**Nuclease I (CNAG_00264), Cryptococcus neoformans**

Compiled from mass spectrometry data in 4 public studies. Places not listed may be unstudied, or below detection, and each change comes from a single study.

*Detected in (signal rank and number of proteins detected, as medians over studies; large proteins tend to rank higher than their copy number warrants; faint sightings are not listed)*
  cultured cells  no. 1400 of 2700 (3 studies, 1100 to 1800)

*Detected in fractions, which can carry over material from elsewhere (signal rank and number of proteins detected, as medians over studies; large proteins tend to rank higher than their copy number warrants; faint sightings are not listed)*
  cultured cells, cytoplasm  no. 170 of 820 (1 study)

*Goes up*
  Cryptococcus neoformans KN99 cells | DMEM at 37°C and 5% CO2 vs YPD at 30°C, wild type | 5.7× (n=4)